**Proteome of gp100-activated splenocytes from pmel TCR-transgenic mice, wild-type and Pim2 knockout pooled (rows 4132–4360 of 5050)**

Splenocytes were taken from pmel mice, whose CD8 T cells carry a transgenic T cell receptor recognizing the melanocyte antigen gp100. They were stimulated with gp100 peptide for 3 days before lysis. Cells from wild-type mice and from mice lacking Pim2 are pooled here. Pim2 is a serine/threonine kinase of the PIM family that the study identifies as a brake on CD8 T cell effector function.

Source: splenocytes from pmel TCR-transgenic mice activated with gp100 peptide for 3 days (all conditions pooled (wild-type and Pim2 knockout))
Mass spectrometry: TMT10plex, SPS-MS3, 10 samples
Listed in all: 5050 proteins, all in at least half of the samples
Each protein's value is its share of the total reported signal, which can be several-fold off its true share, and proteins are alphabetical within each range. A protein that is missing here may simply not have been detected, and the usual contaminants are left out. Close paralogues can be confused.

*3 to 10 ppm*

| Gene | Protein id | Protein name |
| --- | --- | --- |
| Abhd14b | Q8VCR7 | Putative protein-lysine deacylase ABHD14B |
| Acad8 | Q9D7B6 | Isobutyryl-CoA dehydrogenase, mitochondrial |
| Acd | Q5EE38 | Adrenocortical dysplasia protein |
| Acot8 | P58137 | Acyl-coenzyme A thioesterase 8 |
| Acsl3 | Q9CZW4 | Fatty acid CoA ligase Acsl3 |
| Adat2 | Q6P6J0 | tRNA-specific adenosine deaminase 2 |
| Adat3 | Q6PAT0 | Probable inactive tRNA-specific adenosine deaminase-like protein 3 |
| Adissp | Q9D1K7 | Adipose-secreted signaling protein |
| Aff3 | P51827 | AF4/FMR2 family member 3 |
| Afg2b | A0A7N9VSG0 | ATPase family gene 2 protein homolog B |
| Anapc16 | Q9CPV2 | Anaphase-promoting complex subunit 16 |
| Ankzf1 | Q80UU1 | tRNA endonuclease ANKZF1 |
| Ap5m1 | Q8BJ63 | AP-5 complex subunit mu-1 |
| Ap5z1 | Q3U829 | AP-5 complex subunit zeta-1 |
| Apobr | Q8VBT6 | Apolipoprotein B receptor |
| Arhgef18 | Q6P9R4 | Rho guanine nucleotide exchange factor 18 |
| Asf1a | Q9CQE6 | Histone chaperone ASF1A |
| Atg16l2 | Q6KAU8 | Protein Atg16l2 |
| Atp11c | Q9QZW0 | Phospholipid-transporting ATPase 11C |
| Atp6v1d | P57746 | V-type proton ATPase subunit D |
| Atxn7l3b | Q3UD01 | Ataxin-7-like protein 3B |
| B4galt7 | Q8R087 | Beta-1,4-galactosyltransferase 7 |
| Bacc1 | Q9DCT6 | BPTF-associated chromatin complex component 1 |
| Baz2a | Q91YE5 | Bromodomain adjacent to zinc finger domain protein 2A |
| Bcas3 | Q8CCN5 | BCAS3 microtubule associated cell migration factor |
| Bcl11b | Q99PV8 | B-cell lymphoma/leukemia 11B |
| Bloc1s1 | O55102 | Biogenesis of lysosome-related organelles complex 1 subunit 1 |
| Brca1 | P48754 | Breast cancer type 1 susceptibility protein homolog |
| Brd3 | Q8K2F0 | Bromodomain-containing protein 3 |
| Bst1 | Q64277 | ADP-ribosyl cyclase/cyclic ADP-ribose hydrolase 2 |
| C2cd2l | Q80X80 | Phospholipid transfer protein C2CD2L |
| C2cd3 | Q52KB6 | C2 domain-containing protein 3 |
| Casp8ap2 | Q9WUF3 | CASP8-associated protein 2 |
| Ccdc97 | Q9DBT3 | Coiled-coil domain-containing protein 97 |
| Cd82 | P40237 | CD82 antigen |
| Cdc37l1 | Q9CZP7 | Hsp90 co-chaperone Cdc37-like 1 |
| Cfap298 | Q8BL95 | Cilia- and flagella-associated protein 298 |
| Cfap36 | Q8C6E0 | Cilia- and flagella-associated protein 36 |
| Chek1 | O35280 | Serine/threonine-protein kinase Chk1 |
| Chp1 | P61022 | Calcineurin B homologous protein 1 |
| Chtop | Q9CY57 | Chromatin target of PRMT1 protein |
| Ciao2b | Q9D187 | Cytosolic iron-sulfur assembly component 2B |
| Cmtm7 | Q9ESD6 | CKLF-like MARVEL transmembrane domain-containing protein 7 |
| Cnnm3 | Q32NY4 | Metal transporter CNNM3 |
| Cobll1 | Q3UMF0 | Cordon-bleu protein-like 1 |
| Coq7 | P97478 | NADPH-dependent 3-demethoxyubiquinone 3-hydroxylase, mitochondrial |
| Cpt1a | P97742 | Carnitine O-palmitoyltransferase 1, liver isoform |
| Cybb | Q61093 | NADPH oxidase 2 |
| Cyth3 | O08967 | Cytohesin-3 |
| Dctn5 | Q9QZB9 | Dynactin subunit 5 |
| Dcun1d5 | Q9CXV9 | DCN1-like protein 5 |
| Ddb2 | Q99J79 | DNA damage-binding protein 2 |
| Ddx10 | Q80Y44 | Probable ATP-dependent RNA helicase DDX10 |
| Dennd1a | Q8K382 | DENN domain-containing protein 1A |
| Depdc5 | P61460 | GATOR1 complex protein DEPDC5 |
| Dhcr24 | Q8VCH6 | Delta(24)-sterol reductase |
| Dhx33 | Q80VY9 | ATP-dependent RNA helicase DHX33 |
| Dhx34 | Q9DBV3 | Probable ATP-dependent RNA helicase DHX34 |
| Dmap1 | Q9JI44 | DNA methyltransferase 1-associated protein 1 |
| Dnajc21 | E9Q8D0 | DnaJ homolog subfamily C member 21 |
| Dph6 | Q9CQ28 | Diphthine--ammonia ligase |
| Eef1akmt1 | Q9CY45 | EEF1A lysine methyltransferase 1 |
| Ehhadh | Q9DBM2 | Peroxisomal bifunctional enzyme |
| Ero1b | Q8R2E9 | ERO1-like protein beta |
| Fam118b | Q8C569 | Protein FAM118B |
| Fcf1 | Q9CTH6 | rRNA-processing protein FCF1 homolog |
| Fkbpl | O35450 | FK506-binding protein-like |
| Foxj3/Foxj1/Foxn3/… | Q8BUR3 | Forkhead box protein J3 |
| Foxk2 | Q3UCQ1 | Forkhead box protein K2 |
| Foxred1 | Q3TQB2 | FAD-dependent oxidoreductase domain-containing protein 1 |
| Ftl1 | P29391 | Ferritin light chain 1 |
| Galnt2 | Q6PB93 | Polypeptide N-acetylgalactosaminyltransferase 2 |
| Galnt6 | Q8C7U7 | Polypeptide N-acetylgalactosaminyltransferase 6 |
| Gfod1 | Q3UHD2 | Glucose-fructose oxidoreductase domain-containing protein 1 |
| Ggact | Q923B0 | Gamma-glutamylaminecyclotransferase |
| Ggnbp2 | Q5SV77 | Gametogenetin-binding protein 2 |
| Gnpda2 | Q9CRC9 | Glucosamine-6-phosphate deaminase 2 |
| Gon7 | P0C8B4 | EKC/KEOPS complex subunit GON7 |
| Gpatch1 | Q9DBM1 | G patch domain-containing protein 1 |
| Grik2 | P39087 | Glutamate receptor ionotropic, kainate 2 |
| Gtf2h1 | Q9DBA9 | General transcription factor IIH subunit 1 |
| Gtse1 | Q8R080 | G2 and S phase-expressed protein 1 |
| H6pd | Q8CFX1 | GDH/6PGL endoplasmic bifunctional protein |
| Haao | Q78JT3 | 3-hydroxyanthranilate 3,4-dioxygenase |
| Hcfc2 | Q9D968 | Host cell factor 2 |
| Hdgfl3 | Q9JMG7 | Hepatoma-derived growth factor-related protein 3 |
| Hectd3 | Q3U487 | E3 ubiquitin-protein ligase HECTD3 |
| Hikeshi | Q9DD02 | Protein Hikeshi |
| Hook3 | Q8BUK6 | Protein Hook homolog 3 |
| Inpp5k | Q8C5L6 | Inositol polyphosphate 5-phosphatase K |
| Inppl1 | Q6P549 | Phosphatidylinositol 3,4,5-trisphosphate 5-phosphatase 2 |
| Kansl3 | A2RSY1 | KAT8 regulatory NSL complex subunit 3 |
| Kmt2b | O08550 | Histone-lysine N-methyltransferase 2B |
| Ksr1 | Q61097 | Kinase suppressor of Ras 1 |
| Lipa | Q9Z0M5 | Lysosomal acid lipase/cholesteryl ester hydrolase |
| Lrriq1 | Q0P5X1 | Leucine-rich repeat- and IQ domain-containing protein 1 |
| Lsg1 | Q3UM18 | Large subunit GTPase 1 homolog |
| Maip1 | Q8BHE8 | m-AAA protease-interacting protein 1, mitochondrial |
| Map3k5 | O35099 | Mitogen-activated protein kinase kinase kinase 5 |
| Mapk8ip3 | Q9ESN9 | C-Jun-amino-terminal kinase-interacting protein 3 |
| Matk | P41242 | Megakaryocyte-associated tyrosine-protein kinase |
| Mavs | Q8VCF0 | Mitochondrial antiviral-signaling protein |
| Med29 | Q9DB91 | Mediator of RNA polymerase II transcription subunit 29 |
| Mettl16 | Q9CQG2 | RNA N(6)-adenosine-methyltransferase METTL16 |
| Micos10 | Q7TNS2 | MICOS complex subunit Mic10 |
| Mkln1 | O89050 | Muskelin |
| Mlst8 | Q9DCJ1 | Target of rapamycin complex subunit LST8 |
| Mrfap1 | Q9CQL7 | MORF4 family-associated protein 1 |
| Mrps21 | P58059 | Small ribosomal subunit protein bS21m |
| Msl1 | Q6PDM1 | Male-specific lethal 1 homolog |
| Mtif2 | Q91YJ5 | Translation initiation factor IF-2, mitochondrial |
| Mtrr | Q8C1A3 | Methionine synthase reductase |
| Mysm1 | Q69Z66 | Deubiquitinase MYSM1 |
| Ndufa12 | Q7TMF3 | NADH dehydrogenase [ubiquinone] 1 alpha subcomplex subunit 12 |
| Nmd3 | Q99L48 | 60S ribosomal export protein NMD3 |
| Npat | Q8BMA5 | Protein NPAT |
| Nr3c1 | P06537 | Glucocorticoid receptor |
| Nrde2 | Q80XC6 | Nuclear exosome regulator NRDE2 |
| Nsl1 | Q8K305 | Kinetochore-associated protein NSL1 homolog |
| Nubpl | Q9CWD8 | Iron-sulfur cluster transfer protein NUBPL |
| Nudt14 | Q9D142 | Uridine diphosphate glucose pyrophosphatase NUDT14 |
| Nup42 | Q8CIC2 | Nucleoporin NUP42 |
| Osbpl2 | Q8BX94 | Oxysterol-binding protein-related protein 2 |
| Pag1 | Q3U1F9 | Phosphoprotein associated with glycosphingolipid-enriched microdomains 1 |
| Pan2 | Q8BGF7 | PAN2-PAN3 deadenylation complex catalytic subunit Pan2 |
| Pank4 | Q80YV4 | 4'-phosphopantetheine phosphatase |
| Patl1 | Q3TC46 | Protein PAT1 homolog 1 |
| Pced1b | Q8BGX1 | PC-esterase domain-containing protein 1B |
| Pdcd2l | Q8C5N5 | Programmed cell death protein 2-like |
| Pde3b | Q61409 | cGMP-inhibited 3',5'-cyclic phosphodiesterase 3B |
| Pdzd11 | Q9CZG9 | PDZ domain-containing protein 11 |
| Pdzd8 | B9EJ80 | PDZ domain-containing protein 8 |
| Phip | Q8VDD9 | PH-interacting protein |
| Phyh | O35386 | Phytanoyl-CoA dioxygenase, peroxisomal |
| Pi4k2a | Q2TBE6 | Phosphatidylinositol 4-kinase type 2-alpha |
| Pias2 | Q8C5D8 | E3 SUMO-protein ligase PIAS2 |
| Pik3ca | P42337 | Phosphatidylinositol 4,5-bisphosphate 3-kinase catalytic subunit alpha isoform |
| Plcl2 | Q8K394 | Inactive phospholipase C-like protein 2 |
| Plod3 | Q9R0E1 | Multifunctional procollagen lysine hydroxylase and glycosyltransferase LH3 |
| Polb | Q8K409 | DNA polymerase beta |
| Polr1f | Q78WZ7 | DNA-directed RNA polymerase I subunit RPA43 |
| Polr3c | Q9D483 | DNA-directed RNA polymerase III subunit RPC3 |
| Ppp6r2 | Q8R3Q2 | Serine/threonine-protein phosphatase 6 regulatory subunit 2 |
| Prkar2b | P31324 | cAMP-dependent protein kinase type II-beta regulatory subunit |
| Prkrip1 | Q9CWV6 | PRKR-interacting protein 1 |
| Prr12 | E9PYL2 | Proline-rich protein 12 |
| Ptpn12 | P35831 | Tyrosine-protein phosphatase non-receptor type 12 |
| Q149G0 | Q149G0 | UPF0561 protein C2orf68 homolog |
| Q3TEI4 | Q3TEI4 | Uncharacterized protein C15orf39 homolog |
| Q8C5K5 | Q8C5K5 | Uncharacterized protein CXorf38 homolog |
| Q9CRW3 | Q9CRW3 | UPF0538 protein C2orf76 homolog |
| Qrsl1 | Q9CZN8 | Glutamyl-tRNA(Gln) amidotransferase subunit A, mitochondrial |
| R3hcc1 | Q8BSI6 | R3H and coiled-coil domain-containing protein 1 |
| Rab32 | Q9CZE3 | Ras-related protein Rab-32 |
| Rapgef2 | Q8CHG7 | Rap guanine nucleotide exchange factor 2 |
| Rassf1 | Q99MK9 | Ras association domain-containing protein 1 |
| Rc3h1 | Q4VGL6 | Roquin-1 |
| Rdh13 | Q8CEE7 | Retinol dehydrogenase 13 |
| Relb | Q04863 | Transcription factor RelB |
| Rex1bd | Q9CYZ6 | Required for excision 1-B domain-containing protein |
| Rexo4 | Q6PAQ4 | RNA exonuclease 4 |
| Rfk | Q8CFV9 | Riboflavin kinase |
| Rfxap | Q8VCG9 | Regulatory factor X-associated protein |
| Rhot1 | Q8BG51 | Mitochondrial Rho GTPase 1 |
| Rnpc3 | Q3UZ01 | RNA-binding region-containing protein 3 |
| Rpf2 | Q9JJ80 | Ribosome production factor 2 homolog |
| Rprd1a | Q8VDS4 | Regulation of nuclear pre-mRNA domain-containing protein 1A |
| Rrp7a | Q9D1C9 | Ribosomal RNA-processing protein 7 homolog A |
| Sass6 | Q80UK7 | Spindle assembly abnormal protein 6 homolog |
| Sco2 | Q8VCL2 | Protein SCO2 homolog, mitochondrial |
| Sec24a | Q3U2P1 | Protein transport protein Sec24A |
| Sec62 | Q8BU14 | Translocation protein SEC62 |
| Selenoo | Q9DBC0 | Protein adenylyltransferase SelO, mitochondrial |
| Senp7 | Q8BUH8 | Sentrin-specific protease 7 |
| Sik3 | Q6P4S6 | Serine/threonine-protein kinase SIK3 |
| Skap2 | Q3UND0 | Src kinase-associated phosphoprotein 2 |
| Slc25a10 | Q9QZD8 | Mitochondrial dicarboxylate carrier |
| Slc4a7 | Q8BTY2 | Sodium bicarbonate cotransporter 3 |
| Slfn2 | Q9Z0I6 | Schlafen family member 2 |
| Snap23 | O09044 | Synaptosomal-associated protein 23 |
| Snap47 | Q8R570 | Synaptosomal-associated protein 47 |
| Snip1 | Q8BIZ6 | Smad nuclear-interacting protein 1 |
| Snupn | Q80W37 | Snurportin-1 |
| Soat1 | Q61263 | Sterol O-acyltransferase 1 |
| Spag5 | Q7TME2 | Sperm-associated antigen 5 |
| Spart | Q8R1X6 | Spartin |
| Spice1 | Q8C804 | Spindle and centriole-associated protein 1 |
| Spop | Q6ZWS8 | Speckle-type POZ protein |
| Srfbp1 | Q9CZ91 | Serum response factor-binding protein 1 |
| Ssna1 | Q9JJ94 | Microtubule nucleation factor SSNA1 |
| St14 | P56677 | Suppressor of tumorigenicity 14 protein homolog |
| Stard4 | Q99JV5 | StAR-related lipid transfer protein 4 |
| Stx7 | O70439 | Syntaxin-7 |
| Stxbp5 | Q8K400 | Syntaxin-binding protein 5 |
| Suox | Q8R086 | Sulfite oxidase, mitochondrial |
| Syvn1 | Q9DBY1 | E3 ubiquitin-protein ligase synoviolin |
| Taf2 | Q8C176 | Transcription initiation factor TFIID subunit 2 |
| Tapt1 | Q4VBD2 | Transmembrane anterior posterior transformation protein 1 |
| Tax1bp1 | Q3UKC1 | Tax1-binding protein 1 homolog |
| Tbc1d10a | P58802 | TBC1 domain family member 10A |
| Tbc1d10c | Q8C9V1 | Carabin |
| Tcf12 | Q61286 | Transcription factor 12 |
| Tex30 | Q3TUU5 | Testis-expressed protein 30 |
| Tfeb | Q9R210 | Transcription factor EB |
| Tgfb1 | P04202 | Transforming growth factor beta-1 proprotein |
| Tinf2 | Q9QXG9 | TERF1-interacting nuclear factor 2 |
| Tmem106b | Q80X71 | Transmembrane protein 106B |
| Tmem214 | Q8BM55 | Transmembrane protein 214 |
| Tnfrsf4 | P47741 | Tumor necrosis factor receptor superfamily member 4 |
| Tnks1bp1 | P58871 | 182 kDa tankyrase-1-binding protein |
| Traf5 | P70191 | TNF receptor-associated factor 5 |
| Trappc10 | Q3TLI0 | Trafficking protein particle complex subunit 10 |
| Tsen2 | Q6P7W5 | tRNA-splicing endonuclease subunit Sen2 |
| Tyw1 | Q8BJM7 | S-adenosyl-L-methionine-dependent tRNA 4-demethylwyosine synthase TYW1 |
| Ube2g2 | P60605 | Ubiquitin-conjugating enzyme E2 G2 |
| Ube2j1 | Q9JJZ4 | Ubiquitin-conjugating enzyme E2 J1 |
| Ube2t | Q9CQ37 | Ubiquitin-conjugating enzyme E2 T |
| Uimc1 | Q5U5Q9 | BRCA1-A complex subunit RAP80 |
| Vamp7 | P70280 | Vesicle-associated membrane protein 7 |
| Vars2 | Q3U2A8 | Valine--tRNA ligase, mitochondrial |
| Wdr4 | Q9EP82 | tRNA (guanine-N(7)-)-methyltransferase non-catalytic subunit WDR4 |
| Wrn | O09053 | Bifunctional 3'-5' exonuclease/ATP-dependent helicase WRN |
| Zbtb1 | Q91VL9 | Zinc finger and BTB domain-containing protein 1 |
| Zdhhc20 | Q5Y5T1 | Palmitoyltransferase ZDHHC20 |
| Zdhhc5 | Q8VDZ4 | Palmitoyltransferase ZDHHC5 |
| Zer1 | Q80ZJ6 | Protein zer-1 homolog |
| Zfand5 | O88878 | AN1-type zinc finger protein 5 |
| Zfp91 | Q62511 | E3 ubiquitin-protein ligase ZFP91 |
| Znf598 | Q80YR4 | E3 ubiquitin-protein ligase ZNF598 |